## PF3D7_0822100 Mediator of RNA polymerase II transcription subunit 7 in Plasmodium falciparum

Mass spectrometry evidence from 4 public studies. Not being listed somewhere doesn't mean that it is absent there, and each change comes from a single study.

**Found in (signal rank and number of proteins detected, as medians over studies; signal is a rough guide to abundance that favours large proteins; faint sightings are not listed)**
cultured cells (Plasmodium falciparum with Homo sapiens) [#1600 of 2500 (1 study)]
cultured cells [#2000 of 3800 (2 studies, 1500 to 2400)]
asexual blood stage (Plasmodium falciparum with Homo sapiens) [#2600 of 5900 (1 study)]
gametocytes [#2300 of 4300 (1 study)]